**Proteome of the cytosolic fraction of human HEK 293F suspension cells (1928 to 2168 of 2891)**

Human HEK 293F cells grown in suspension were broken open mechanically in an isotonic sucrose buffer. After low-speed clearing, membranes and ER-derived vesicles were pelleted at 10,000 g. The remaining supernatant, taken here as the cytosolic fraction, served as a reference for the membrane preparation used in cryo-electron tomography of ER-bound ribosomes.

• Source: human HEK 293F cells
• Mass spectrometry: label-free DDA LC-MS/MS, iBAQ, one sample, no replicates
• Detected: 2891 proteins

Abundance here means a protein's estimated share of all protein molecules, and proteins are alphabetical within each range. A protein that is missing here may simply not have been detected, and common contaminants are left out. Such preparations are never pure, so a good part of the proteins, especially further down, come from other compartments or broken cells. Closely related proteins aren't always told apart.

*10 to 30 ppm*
gene,accession,description,usual location
AACS,Q86V21,Acetoacetyl-CoA synthetase,cytoplasm and cytosol
ABI2,Q9NYB9,Abl interactor 2,cytoplasm and nucleus
ACAD9,Q9H845,"Complex I assembly factor ACAD9, mitochondrial",mitochondrion
ACBD6,Q9BR61,Acyl-CoA-binding domain-containing protein 6,cytoplasm and nucleus
ADD2,P35612,Beta-adducin,cytoplasm and cytoskeleton
ADPRS,Q9NX46,ADP-ribosylhydrolase ARH3,nucleus and cytoplasm
AIMP2,Q13155,Aminoacyl tRNA synthase complex-interacting multifunctional protein 2,cytoplasm and cytosol
AK4,P27144,"Adenylate kinase 4, mitochondrial",mitochondrion
ALDH1A2,O94788,Retinal dehydrogenase 2,cytoplasm
ALKBH5,Q6P6C2,RNA demethylase ALKBH5,nucleus
ANKMY2,Q8IV38,Ankyrin repeat and MYND domain-containing protein 2,cell projection and cilium
ANXA4,P09525,Annexin A4,zymogen granule membrane
ARFGAP1,Q8N6T3,ADP-ribosylation factor GTPase-activating protein 1,cytoplasm and Golgi
ARFGAP2,Q8N6H7,ADP-ribosylation factor GTPase-activating protein 2,cytoplasm and Golgi
ARFIP2,P53365,Arfaptin-2,Golgi
ARHGEF2,Q92974,Rho guanine nucleotide exchange factor 2,cytoplasm and cytoskeleton
ARIH1,Q9Y4X5,E3 ubiquitin-protein ligase ARIH1,cytoplasm and nucleus
ARMC1,Q9NVT9,Armadillo repeat-containing protein 1,cytoplasm and mitochondrion
ARPIN,Q7Z6K5,Arpin,cell projection and lamellipodium
ASCC2,Q9H1I8,Activating signal cointegrator 1 complex subunit 2,nucleus
ASRGL1,Q7L266,Isoaspartyl peptidase/L-asparaginase,cytoplasm
ATP6V1C1,P21283,V-type proton ATPase subunit C 1,cytoplasmic vesicle and secretory vesicle
ATP6V1E1,P36543,V-type proton ATPase subunit E 1,apical cell membrane and cytoplasmic vesicle
BCAT1,P54687,"Branched-chain-amino-acid aminotransferase, cytosolic",cytoplasm
BSG,P35613,Basigin,melanosome and cell membrane
CASP2,P42575,Caspase-2,
CASP7,P55210,Caspase-7,cytoplasm and cytosol
CAT,P04040,Catalase,peroxisome
CCDC25,Q86WR0,Coiled-coil domain-containing protein 25,cell membrane and endomembrane system
CCDC43,Q96MW1,Coiled-coil domain-containing protein 43,
CCDC50,Q8IVM0,Coiled-coil domain-containing protein 50,cytoplasm
CD2AP,Q9Y5K6,CD2-associated protein,cytoplasm and cytoskeleton
CDC45,O75419,Cell division control protein 45 homolog,nucleus and chromosome
CDK13,Q14004,Cyclin-dependent kinase 13,nucleus
CDK7,P50613,Cyclin-dependent kinase 7,nucleus and cytoplasm
CEP170,Q5SW79,Centrosomal protein of 170 kDa,cytoplasm and cytoskeleton
CERT1,Q9Y5P4,Ceramide transfer protein,cytoplasm and Golgi
CETN2,P41208,Centrin-2,cytoplasm and cytoskeleton
CHMP1A,Q9HD42,Charged multivesicular body protein 1a,cytoplasm and endosome membrane
CHTOP,Q9Y3Y2,Chromatin target of PRMT1 protein,nucleus and nucleolus
CIP2A,Q8TCG1,Protein CIP2A,cytoplasm and chromosome
CLPX,O76031,"ATP-dependent clpX-like chaperone, mitochondrial",mitochondrion
CMTR1,Q8N1G2,Cap-specific mRNA (nucleoside-2'-O-)-methyltransferase 1,nucleus
CNPY2,Q9Y2B0,Protein canopy homolog 2,endoplasmic reticulum
CNPY3,Q9BT09,Protein canopy homolog 3,endoplasmic reticulum
COMMD9,Q9P000,COMM domain-containing protein 9,nucleus and cytoplasmic vesicle
CPOX,P36551,"Oxygen-dependent coproporphyrinogen-III oxidase, mitochondrial",mitochondrion
CPSF7,Q8N684,Cleavage and polyadenylation specificity factor subunit 7,nucleus and cytoplasm
CPT2,P23786,"Carnitine O-palmitoyltransferase 2, mitochondrial",mitochondrion
CPVL,Q9H3G5,Probable serine carboxypeptidase CPVL,
CSNK1D/CSNK1E,P48730,Casein kinase I isoform delta,cytoplasm and nucleus
CTBP2,P56545,C-terminal-binding protein 2,nucleus and synapse
CTH,P32929,Cystathionine gamma-lyase,cytoplasm
CUEDC2,Q9H467,CUE domain-containing protein 2,cytoplasm and nucleus
CYFIP1,Q7L576,Cytoplasmic FMR1-interacting protein 1,cytoplasm and perinuclear region
DCAF1,Q9Y4B6,DDB1- and CUL4-associated factor 1,cytoplasm and nucleus
DHPS,P49366,Deoxyhypusine synthase,
DIAPH2,O60879,Protein diaphanous homolog 2,cytoplasm and cytosol
DLST,P36957,"Dihydrolipoyllysine-residue succinyltransferase component of 2-oxoglutarate dehydrogenase complex, mitochondrial",mitochondrion and nucleus
DNAAF10,Q96MX6,Dynein axonemal assembly factor 10,dynein axonemal particle
DNAJC8,O75937,DnaJ homolog subfamily C member 8,nucleus
EAPP,Q56P03,E2F-associated phosphoprotein,cytoplasm and nucleus
EEA1,Q15075,Early endosome antigen 1,cytoplasm and early endosome membrane
EHD4,Q9H223,EH domain-containing protein 4,early endosome membrane and recycling endosome membrane
ENSA,O43768,Alpha-endosulfine,cytoplasm
EPB41L2,O43491,Band 4.1-like protein 2,cytoplasm and cytoskeleton
ERO1A,Q96HE7,ERO1-like protein alpha,endoplasmic reticulum and Golgi
ETNK1,Q9HBU6,Ethanolamine kinase 1,cytoplasm
EXOC3,O60645,Exocyst complex component 3,cytoplasm and perinuclear region
EXOSC10,Q01780,Exosome complex component 10,cytoplasm and nucleus
EXOSC5,Q9NQT4,Exosome complex component RRP46,nucleus and nucleolus
FAM114A2,Q9NRY5,Protein FAM114A2,
FDFT1,P37268,Squalene synthase,endoplasmic reticulum
FKBP9,O95302,Peptidyl-prolyl cis-trans isomerase FKBP9,endoplasmic reticulum
FLNC,Q14315,Filamin-C,cytoplasm and membrane
FLOT2,Q14254,Flotillin-2,cell membrane and membrane
FNTA,P49354,Protein farnesyltransferase/geranylgeranyltransferase type-1 subunit alpha,
FOXK1,P85037,Forkhead box protein K1,nucleus and cytoplasm
FXR2,P51116,RNA-binding protein FXR2,cytoplasm and cytoplasmic ribonucleoprotein granule
GGA1,Q9UJY5,ADP-ribosylation factor-binding protein GGA1,Golgi and endosome membrane
GGH,Q92820,Gamma-glutamyl hydrolase,secreted and extracellular space
GIGYF2,Q6Y7W6,GRB10-interacting GYF protein 2,
GINS2,Q9Y248,DNA replication complex GINS protein PSF2,nucleus and chromosome
GLS,O94925,"Glutaminase kidney isoform, mitochondrial",mitochondrion and cytoplasm
GLUD1/GLUD2,P00367,"Glutamate dehydrogenase 1, mitochondrial",mitochondrion and endoplasmic reticulum
GNE,Q9Y223,Bifunctional UDP-N-acetylglucosamine 2-epimerase/N-acetylmannosamine kinase,cytoplasm and cytosol
GNL2,Q13823,Nucleolar GTP-binding protein 2,nucleus and nucleolus
GOSR1,O95249,Golgi SNAP receptor complex member 1,Golgi
GSK3B,P49841,Glycogen synthase kinase-3 beta,cytoplasm and nucleus
GTPBP3,Q969Y2,"5-taurinomethyluridine-[tRNA] synthase subunit GTPB3, mitochondrial",mitochondrion and cytoplasm
HLA-A,P04439,"HLA class I histocompatibility antigen, A alpha chain",cell membrane and endoplasmic reticulum
HLA-C,P10321,"HLA class I histocompatibility antigen, C alpha chain",cell membrane and endoplasmic reticulum
HMGA2,P52926,High mobility group protein HMGI-C,nucleus
HNRNPLL,Q8WVV9,Heterogeneous nuclear ribonucleoprotein L-like,
HPF1,Q9NWY4,Histone PARylation factor 1,chromosome and nucleus
HS1BP3,Q53T59,HCLS1-binding protein 3,
HSDL2,Q6YN16,Hydroxysteroid dehydrogenase-like protein 2,peroxisome and mitochondrion
HSPA2,P54652,Heat shock-related 70 kDa protein 2,cytoplasm and cytoskeleton
IFIT5,Q13325,Interferon-induced protein with tetratricopeptide repeats 5,cell projection and ruffle membrane
ILK,Q13418,Scaffold protein ILK,cell junction and focal adhesion
IRF3,Q14653,Interferon regulatory factor 3,cytoplasm and nucleus
KDELR2,P33947,ER lumen protein-retaining receptor 2,endoplasmic reticulum and Golgi
KIF1A,Q12756,Kinesin-like protein KIF1A,cytoplasm and cytoskeleton
KLHDC4,Q8TBB5,Kelch domain-containing protein 4,
LAMC1,P11047,Laminin subunit gamma-1,secreted and extracellular space
LARP4B,Q92615,La-related protein 4B,cytoplasm and cytosol
LDLR,P01130,Low-density lipoprotein receptor,cell membrane and membrane
LIN7C/LIN7A,Q9NUP9,Protein lin-7 homolog C,cell membrane and basolateral cell membrane
LMAN1,P49257,Protein ERGIC-53,endoplasmic reticulum and Golgi
LPP,Q93052,Lipoma-preferred partner,nucleus and cytoplasm
LRRC41,Q15345,Leucine-rich repeat-containing protein 41,
LSM14B,Q9BX40,Protein LSM14 homolog B,cytoplasm and cytoplasmic ribonucleoprotein granule
LUC7L,Q9NQ29,Putative RNA-binding protein Luc7-like 1,
LYAR,Q9NX58,Cell growth-regulating nucleolar protein,nucleus and nucleolus
MAEA,Q7L5Y9,E3 ubiquitin-protein transferase MAEA,cytoplasm and nucleus
MAN2B1,O00754,Lysosomal alpha-mannosidase,lysosome
MAP2K3,P46734,Dual specificity mitogen-activated protein kinase kinase 3,
METTL2B/METTL2A,Q6P1Q9,tRNA N(3)-cytidine methyltransferase METTL2B,cytoplasm
MMTAG2,Q9BU76,Multiple myeloma tumor-associated protein 2,
MMUT,P22033,"Methylmalonyl-CoA mutase, mitochondrial",mitochondrion and cytoplasm
MOCS2,O96007,Molybdopterin synthase catalytic subunit,cytoplasm and cytosol
MRPL4,Q9BYD3,Large ribosomal subunit protein uL4m,mitochondrion
MRPL40,Q9NQ50,Large ribosomal subunit protein mL40,mitochondrion
MSI1,O43347,RNA-binding protein Musashi homolog 1,cytoplasm and nucleus
MTPAP,Q9NVV4,"Poly(A) RNA polymerase, mitochondrial",cytoplasm and mitochondrion
NAA40,Q86UY6,N-alpha-acetyltransferase 40,cytoplasm and nucleus
NADK2,Q4G0N4,"NAD kinase 2, mitochondrial",mitochondrion
NCLN,Q969V3,BOS complex subunit NCLN,endoplasmic reticulum
NEFL,P07196,Neurofilament light polypeptide,cell projection and axon
NEK7/NEK6,Q8TDX7,Serine/threonine-protein kinase Nek7,nucleus and cytoplasm
NELFE,P18615,Negative elongation factor E,nucleus and chromosome
NLE1,Q9NVX2,Notchless protein homolog 1,nucleus and nucleolus
NLN,Q9BYT8,"Neurolysin, mitochondrial",mitochondrion and cytoplasm
NMD3,Q96D46,60S ribosomal export protein NMD3,cytoplasm and nucleus
NME7,Q9Y5B8,Nucleoside diphosphate kinase homolog 7,cytoplasm and cytoskeleton
NOP58,Q9Y2X3,Nucleolar protein 58,nucleus and nucleolus
NPC1,O15118,NPC intracellular cholesterol transporter 1,late endosome membrane and lysosome
NUDT12,Q9BQG2,NAD-capped RNA hydrolase NUDT12,cytoplasm and peroxisome
NUP107,P57740,Nuclear pore complex protein Nup107,nucleus and nuclear pore complex
NXF1,Q9UBU9,Nuclear RNA export factor 1,nucleus and nucleoplasm
OGFR,Q9NZT2,Opioid growth factor receptor,cytoplasm and nucleus
OGT,O15294,UDP-N-acetylglucosamine--peptide N-acetylglucosaminyltransferase 110 kDa subunit,nucleus and cytoplasm
OSBPL11,Q9BXB4,Oxysterol-binding protein-related protein 11,late endosome membrane and Golgi
OSBPL3,Q9H4L5,Oxysterol-binding protein-related protein 3,endoplasmic reticulum and cytoplasm
OSBPL9,Q96SU4,Oxysterol-binding protein-related protein 9,late endosome membrane and Golgi
OTULIN,Q96BN8,Ubiquitin thioesterase otulin,cytoplasm
P3H1,Q32P28,Prolyl 3-hydroxylase 1,endoplasmic reticulum and secreted
PCF11,O94913,Pre-mRNA cleavage complex 2 protein Pcf11,nucleus
PDE5A,O76074,"cGMP-specific 3',5'-cyclic phosphodiesterase",
PIK3CG,P48736,"Phosphatidylinositol 4,5-bisphosphate 3-kinase catalytic subunit gamma isoform",cytoplasm and cell membrane
POP4,O95707,Ribonuclease P protein subunit p29,nucleus and nucleolus
PPFIBP1,Q86W92,Liprin-beta-1,cytoplasm and cell cortex
PPIF,P30405,"Peptidyl-prolyl cis-trans isomerase F, mitochondrial",mitochondrion
PPP2R1B,P30154,Serine/threonine-protein phosphatase 2A 65 kDa regulatory subunit A beta isoform,
PPP2R5E,Q16537,Serine/threonine-protein phosphatase 2A 56 kDa regulatory subunit epsilon isoform,cytoplasm
PRAMEF4/PRAMEF27/PRAMEF20/…,O60810,PRAME family member 4,
PREPL,Q4J6C6,Prolyl endopeptidase-like,cytoplasm and cytosol
PRIM1,P49642,DNA primase small subunit,
PRKCI,P41743,Protein kinase C iota type,cytoplasm and membrane
PRPF39,Q86UA1,Pre-mRNA-processing factor 39,nucleus
PRPF4,O43172,U4/U6 small nuclear ribonucleoprotein Prp4,nucleus
PRPSAP1,Q14558,Phosphoribosyl pyrophosphate synthase-associated protein 1,
PRRC2A,P48634,Protein PRRC2A,cytoplasm and nucleus
PRXL2A,Q9BRX8,Peroxiredoxin-like 2A,cytoplasm and secreted
PSAP,P07602,Prosaposin,lysosome and secreted
PSIP1,O75475,PC4 and SFRS1-interacting protein,nucleus
PSME2,Q9UL46,Proteasome activator complex subunit 2,
PUS7,Q96PZ0,Pseudouridylate synthase 7 homolog,nucleus
PXK,Q7Z7A4,PX domain-containing protein kinase-like protein,cytoplasm and cell membrane
QKI,Q96PU8,KH domain-containing RNA-binding protein QKI,nucleus and cytoplasm
QNG1,Q5T6V5,Queuosine 5'-phosphate N-glycosylase/hydrolase,
QTRT2,Q9H974,Queuine tRNA-ribosyltransferase accessory subunit 2,cytoplasm and mitochondrion
RAB3B,P20337,Ras-related protein Rab-3B,cell membrane and Golgi
RABAC1,Q9UI14,Prenylated Rab acceptor protein 1,cell membrane and cytoplasm
RABGAP1,Q9Y3P9,Rab GTPase-activating protein 1,cytoplasm and cytosol
RAD1,O60671,Cell cycle checkpoint protein RAD1,nucleus
RAD21,O60216,Double-strand-break repair protein rad21 homolog,nucleus and chromosome
RALA,P11233,Ras-related protein Ral-A,cell membrane and cleavage furrow
RAVER1,Q8IY67,Ribonucleoprotein PTB-binding 1,nucleus and cytoplasm
RBM42,Q9BTD8,RNA-binding protein 42,nucleus and cytoplasm
RCCD1,A6NED2,RCC1 domain-containing protein 1,chromosome
REPIN1,Q9BWE0,DNA-binding protein REPIN1,nucleus and cytoplasm
RFT1,Q96AA3,Man(5)GlcNAc(2)-PP-dolichol translocation protein RFT1,endoplasmic reticulum
RHOT2,Q8IXI1,Mitochondrial Rho GTPase 2,mitochondrion
RNF14,Q9UBS8,E3 ubiquitin-protein ligase RNF14,cytoplasm and nucleus
RNF214,Q8ND24,RING finger protein 214,
RNMT,O43148,mRNA cap guanine-N(7) methyltransferase,nucleus
ROCK2,O75116,Rho-associated protein kinase 2,cytoplasm and cell membrane
SCD,O00767,Stearoyl-CoA desaturase,endoplasmic reticulum
SCRIB,Q14160,Protein scribble homolog,cell membrane and cell junction
SEC63,Q9UGP8,Translocation protein SEC63 homolog,endoplasmic reticulum
SENP8,Q96LD8,Sentrin-specific protease 8,
SEPTIN6,Q14141,Septin-6,cytoplasm and cytoskeleton
SETD3,Q86TU7,Actin-histidine N-methyltransferase,cytoplasm and nucleus
SKIC2,Q15477,Superkiller complex protein 2,nucleus and cytoplasm
SKP2,Q13309,S-phase kinase-associated protein 2,cytoplasm and nucleus
SMC3,Q9UQE7,Structural maintenance of chromosomes protein 3,nucleus and chromosome
SMG9,Q9H0W8,Nonsense-mediated mRNA decay factor SMG9,
SNX4,O95219,Sorting nexin-4,early endosome membrane
SRPK2,P78362,SRSF protein kinase 2,cytoplasm and nucleus
STK38,Q15208,Serine/threonine-protein kinase 38,nucleus and cytoplasm
STK4,Q13043,Serine/threonine-protein kinase 4,cytoplasm and nucleus
STRN3,Q13033,Striatin-3,cytoplasm and membrane
STRN4,Q9NRL3,Striatin-4,cytoplasm
STX18,Q9P2W9,Syntaxin-18,endoplasmic reticulum and Golgi
STX5,Q13190,Syntaxin-5,endoplasmic reticulum and Golgi
SUMF2,Q8NBJ7,Inactive C-alpha-formylglycine-generating enzyme 2,endoplasmic reticulum
SYNGAP1,Q96PV0,Ras/Rap GTPase-activating protein SynGAP,
TACC3,Q9Y6A5,Transforming acidic coiled-coil-containing protein 3,cytoplasm and cytoskeleton
TCOF1,Q13428,Treacle protein,nucleus and nucleolus
TCTN3,Q6NUS6,Tectonic-3,membrane
THNSL1,Q8IYQ7,Threonine synthase-like 1,
TIMM44,O43615,Mitochondrial import inner membrane translocase subunit TIM44,mitochondrion
TIMM50,Q3ZCQ8,Mitochondrial import inner membrane translocase subunit TIM50,mitochondrion and nucleus
TLE4/TLE1/TLE2,Q04727,Transducin-like enhancer protein 4,nucleus
TMOD3,Q9NYL9,Tropomodulin-3,cytoplasm and cytoskeleton
TMTC3,Q6ZXV5,Protein O-mannosyl-transferase TMTC3,membrane and endoplasmic reticulum
TOM1L1,O75674,TOM1-like protein 1,Golgi and endosome membrane
TRIM25,Q14258,E3 ubiquitin/ISG15 ligase TRIM25,cytoplasm and stress granule
TRIP6,Q15654,Thyroid receptor-interacting protein 6,cytoplasm and cytoskeleton
TRMT1L,Q7Z2T5,tRNA (guanine(27)-N(2))-dimethyltransferase,nucleus and nucleolus
TRMT61A,Q96FX7,tRNA (adenine(58)-N(1))-methyltransferase catalytic subunit TRMT61A,nucleus
TSFM,P43897,"Elongation factor Ts, mitochondrial",mitochondrion
TSG101,Q99816,Tumor susceptibility gene 101 protein,cytoplasm and early endosome membrane
TSPO,P30536,Translocator protein,mitochondrion
TVP23B/TVP23C,Q9NYZ1,Golgi apparatus membrane protein TVP23 homolog B,membrane
UBE3A,Q05086,Ubiquitin-protein ligase E3A,cytoplasm and nucleus
UBL7,Q96S82,Ubiquitin-like protein 7,
UFL1,O94874,E3 UFM1-protein ligase 1,endoplasmic reticulum and cytoplasm
USP15,Q9Y4E8,Ubiquitin carboxyl-terminal hydrolase 15,cytoplasm and nucleus
USP22,Q9UPT9,Ubiquitin carboxyl-terminal hydrolase 22,nucleus and cytoplasm
VAC14,Q08AM6,Protein VAC14 homolog,endosome membrane and microsome membrane
WBP11,Q9Y2W2,WW domain-binding protein 11,nucleus and cytoplasm
WDR4,P57081,tRNA (guanine-N(7)-)-methyltransferase non-catalytic subunit WDR4,nucleus and chromosome
WDR41,Q9HAD4,WD repeat-containing protein 41,cytoplasm
WDR45B,Q5MNZ6,WD repeat domain phosphoinositide-interacting protein 3,preautophagosomal structure and lysosome
WDR73,Q6P4I2,Integrator complex assembly factor WDR73,cytoplasm and cytoskeleton
WRNIP1,Q96S55,ATPase WRNIP1,nucleus and cytoplasm
YTHDF1,Q9BYJ9,YTH domain-containing family protein 1,cytoplasm and p-body
ZC3H4,Q9UPT8,Zinc finger CCCH domain-containing protein 4,chromosome
ZNF622,Q969S3,Cytoplasmic 60S subunit biogenesis factor ZNF622,cytoplasm and nucleus